Large ribosomal subunit protein bL33c (rpl33) in Arabidopsis thaliana

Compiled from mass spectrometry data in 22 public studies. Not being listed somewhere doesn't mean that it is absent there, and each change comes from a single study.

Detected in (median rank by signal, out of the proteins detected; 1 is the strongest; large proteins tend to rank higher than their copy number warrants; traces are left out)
  seedling  rank 1100 of 5100 (6 studies, 600 to 3400)
  rosette  rank 850 of 2000 (2 studies, 760 to 950)
  whole plant  rank 1400 of 4900 (3 studies, 1300 to 1800)
  leaf  rank 1300 of 3000 (4 studies, 890 to 1300)
  shoot  rank 2400 of 4400 (3 studies, 2000 to 2600)

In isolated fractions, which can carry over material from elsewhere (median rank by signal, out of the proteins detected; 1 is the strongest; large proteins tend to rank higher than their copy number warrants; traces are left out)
  leaf, membranes  rank 750 of 2600 (1 study)

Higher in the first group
  shoots of Arabidopsis thaliana seedlings; 48 h phosphate resupply vs continued phosphate starvation: 5.7-fold (n=4)

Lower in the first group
  leaves of 28-day-old Arabidopsis thaliana plants; pNHP1 line vs wild type: 1.9-fold (n=3)
  leaves of 28-day-old Arabidopsis thaliana plants; pNHP2 line vs wild type: 1.6-fold (n=3)
  seeds of Arabidopsis thaliana accession Cvi-0 vs seeds of Arabidopsis thaliana accession Col-0; Cvi-0 vs Col-0, freshly harvested seeds, monosomal fraction: quantified only in Col FH mono (n=3)
  6-day-old Arabidopsis thaliana gun1-102 mutant seedlings; lincomycin vs untreated, in gun1-102 mutant: quantified only in gun1 control (n=3)
  whole Arabidopsis thaliana plants; var1-1 mutant vs wild type, under cold stress at 12 °C: 3-fold (n=3)
  Arabidopsis thaliana Col-0 plants; nitrogen starvation vs control with nitrogen: 3.6-fold (n=4)
  Arabidopsis thaliana plants; nitrogen starvation vs control with nitrogen, in atg5 knockout: 5.4-fold (n=4)
  Arabidopsis thaliana plants; nitrogen starvation vs control with nitrogen, in atg7 knockout: 7.1-fold (n=4)
  Arabidopsis thaliana plants; nitrogen starvation vs control with nitrogen, in atg8 nine-gene mutant: 4.1-fold (n=4)